LOC101257443 Uncharacterized protein in Solanum lycopersicum

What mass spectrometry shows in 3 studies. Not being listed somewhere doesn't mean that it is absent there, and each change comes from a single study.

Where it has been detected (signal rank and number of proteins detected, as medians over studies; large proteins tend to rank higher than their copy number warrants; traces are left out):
leaf  rank 450 of 2100 (1 study)
stamen  rank 1100 of 2100 (1 study)

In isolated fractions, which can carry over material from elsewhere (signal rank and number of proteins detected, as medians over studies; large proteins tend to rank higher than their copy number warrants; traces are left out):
phloem exudate  rank 180 of 1900 (1 study)